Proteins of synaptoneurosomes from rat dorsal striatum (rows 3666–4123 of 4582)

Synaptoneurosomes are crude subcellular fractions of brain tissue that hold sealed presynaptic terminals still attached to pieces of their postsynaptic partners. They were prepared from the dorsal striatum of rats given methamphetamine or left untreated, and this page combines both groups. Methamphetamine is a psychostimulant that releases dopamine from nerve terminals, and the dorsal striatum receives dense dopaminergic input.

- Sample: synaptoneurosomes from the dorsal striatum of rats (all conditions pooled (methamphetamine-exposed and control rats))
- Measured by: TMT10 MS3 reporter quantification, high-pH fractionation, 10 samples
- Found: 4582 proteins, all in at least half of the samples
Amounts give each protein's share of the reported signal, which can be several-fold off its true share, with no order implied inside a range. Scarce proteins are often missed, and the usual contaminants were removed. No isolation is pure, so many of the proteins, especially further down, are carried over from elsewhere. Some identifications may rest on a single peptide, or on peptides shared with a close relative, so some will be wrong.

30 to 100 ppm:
- Abca5
- Abhd12
- Abhd17c
- Abhd4
- Actl6a
- Acyp1
- Adgrb2
- Adra2c
- Aftph
- Ago2
- Aida
- Aif1
- Akt1s1
- Apba2
- Apbb1
- Apbb1ip
- Arfip1
- Arhgap25
- Arhgef11
- As3mt
- Atp11c
- Birc6
- Brinp2
- C2cd4c
- C9orf72
- Cab39l
- Camlg
- Ccdc22
- Cd38
- Cdc23
- Cdc42ep1
- Cdh1
- Cdh12
- Chrna4
- Ciao1
- Clcc1
- Clcn7
- Clec16a
- Clptm1l
- Cnot1
- Copa
- Coq10a
- Coq8b
- Cpeb2
- Cpne9
- Ctnna3
- Ctnnal1
- Ctsb
- Cuta
- Cyp2s1
- Cyp7b1
- Dcakd
- Dctn4
- Ddhd2
- Ddn
- Ddrgk1
- Dennd4b
- Dguok
- Dhx36
- Dnajb14
- Dnajc10
- Dnajc7
- Dock11
- Drd2
- Dtx3
- Dusp15
- Ears2
- Ecpas
- Eif3b
- Eif3f
- Eif4e
- Eif4g2
- Entpd5
- Epg5
- Erbb3
- Esyt2
- F2
- Fam107a
- Fam234b
- Fam98a
- Fbxl15
- Fbxw5
- Fdft1
- Fgfr1
- Fgfr3
- Fhip1b
- Fkbp3
- Fmr1
- Fndc3a
- Fntb
- Fsd1l
- Fv1
- G3bp1
- Gab1
- Gart
- Gfra1
- Ggact
- Ghdc
- Gjc2
- Glb1
- Glmn
- Glrx
- Gm2a
- Gna14
- Gopc
- Gpam
- Gpt2
- Gria4
- Gsk3b
- Hacl1
- Hdgf
- Hdhd3
- Hectd1
- Hecw1
- Hk2
- Hnrnpa3
- Hnrnpu
- Hsd11b1
- Hspa2
- Htra2
- Hyi
- Igdcc4
- Igsf3
- Inpp5d
- Jakmip1
- Kcnc3
- Kcnh1
- Kcnj2
- Kcnt1
- Kif27
- Kifap3
- Large1
- Lclat1
- Lgalsl
- Lgi3
- Lmnb1
- LOC100362298
- LOC683961
- Lpcat1
- Lrrc1
- Lrrc49
- Lsm14a
- Lsp1
- Lysmd2
- Map3k5
- Mapk8ip1
- Mboat7
- Mesd
- Metap1
- Mettl13
- Mgst3
- Mmaa
- Mmab
- Mmp17
- Mogs
- Mrpl19
- Mrps31
- Msra
- Msto1
- Mtmr7
- Mycbp2
- Myo1b
- Naa30
- Naa35
- Nacad
- Napepld
- Nav3
- Nbas
- Nck1
- Ncstn
- Ndufa1
- Neo1
- Nmt1
- Nsdhl
- Nt5m
- Ntrk3
- Nudt16
- Nudt19
- Nyap2
- Ogfrl1
- Osbpl10
- Osbpl9
- Osgep
- P2rx7
- Pacs2
- Pafah1b3
- Palm3
- Papss1
- Pbdc1
- Pbxip1
- Pcdh19
- Pcdh8
- Pcdha4
- Pcna
- Pcnx3
- Pdk1
- Pdlim4
- Pdpk1
- Pex1
- Pgbd5
- Pgm5
- Pgrmc2
- Pigt
- Pkn1
- Plekha7
- Plekhd1
- Pllp
- Plppr2
- Plxnd1
- Pmch
- Pnpla8
- Pnpo
- Poglut1
- Ppm1b
- Ppp1r16a
- Preb
- Prkg2
- Ptk2
- Ptk7
- Ptpn1
- Ptrh2
- Q5XII8 – Protein C1orf43 homolog
- Qrsl1
- Rab28
- Rab29
- Rabep2
- Rack1
- Ranbp10
- Rap2c
- Rapgef1
- Rasgrf2
- Rbbp4
- Rbm39
- Rbsn
- Retreg2
- Retreg3
- Rmnd1
- Rnf121
- Rnf7
- Rps6ka2
- Rps6kc1
- Rragc
- Rspry1
- Rtn4r
- Sbds
- Scg3
- Sec61b
- Serbp1
- Serinc5
- Sgsm1
- Sh2d3c
- Shc2
- Sike1
- Sipa1l2
- Slc18a3
- Slc22a23
- Slc23a2
- Slc25a13
- Slc27a3
- Slc38a2
- Slitrk5
- Sms-ps2
- Snrpd2
- Snx32
- Sphk2
- Srr
- Ssh2
- Stau1
- Stx18
- Stxbp3
- Syn3
- Syt3
- Taok3
- Tbc1d13
- Tbce
- Tecpr2
- Tiam1
- Tlnrd1
- Tm9sf2
- Tmcc1
- Tmem100
- Tmem126b
- Tmem143
- Tmem163
- Tmem178a
- Tmem266
- Tmem51
- Tom1
- Tp53bp2
- Tpmt
- Trappc6b
- Trmt10c
- Tub
- Txndc5
- Uap1
- Ubac1
- Ubac2
- Ube2k
- Ubl3
- Ubqln1
- Ufsp2
- Use1
- Usp11
- Usp15
- Usp19
- Usp24
- Usp32
- Vps18
- Vps8
- Vstm2b
- Washc2
- Washc5
- Wwc1
- Xkr4
- Xpo7
- Xrn1
- Zc3h15

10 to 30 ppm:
- Aatk
- Abca3
- Abl2
- Acap3
- Acot11
- Adpgk
- Adss
- Ago1
- Ankh
- Ano8
- Aplp1
- Arglu1
- Arhgef1
- Armcx2
- Asph
- Atg2a
- Atp13a1
- B9d2
- Ccdc127
- Cd151
- Cd34
- Chrnb2
- Clstn3
- Cmtm7
- Cnnm2
- Cnot3
- Cntn3
- Copb1
- Crbn
- Csmd3
- Cyb5r4
- Dab2ip
- Dcc
- Dnajc27
- Efna3
- Efnb3
- Egln1
- Eif2s1
- Eif2s3y
- Eif3h
- Elfn1
- Emc2
- Fadd
- Fhod3
- Fxr1
- G4
- Gclm
- Glg1
- Glrx2
- Golga5
- Gpcpd1
- Gpr101
- Gramd4
- Grk3
- Grn
- Gys1
- Hrh1
- Ift22
- Ip6k1
- Itch
- Itfg1
- Itgb2
- Katnb1
- Kbtbd2
- Kcna4
- Kcnf1
- Kcnq5
- Kdsr
- Kif3c
- Kpna1
- Layn
- Lbhd2
- Lima1
- Lmnb2
- Lyrm1
- Map4k4
- Mast1
- Mcf2l
- Mertk
- Mettl17
- Moxd1
- Mpp7
- Mrps18b
- Mtif3
- Mturn
- Nampt
- Ndfip2
- Nol3
- Nsg1
- Nsun4
- Ostf1
- Papss2
- Peak1
- Pex11b
- Pex2
- Pex6
- Pfas
- Pi4k2a
- Pip4p1
- Pisd
- Ppm1e
- Ppp6r3
- Prodh
- Ptprm
- Ptprr
- Pts
- Pvalb
- Pyurf
- Rab9a
- Rbck1
- Reps2
- Rmc1
- Rtn4rl1
- Sbf2
- Sec24a
- Sec61a2
- Sema6d
- Sema7a
- Slc20a2
- Slc22a17
- Slc24a2
- Slc29a1
- Smyd5
- Sos1
- Spred2
- Sqle
- Ston2
- Suox
- Tamalin
- Thtpa
- Tmem151a
- Trim46
- Tsc22d2
- Tyro3
- Ulk1
- Vps39
- Wdr17
- Wdr20
- Yipf6
- Yjefn3
- Zdhhc17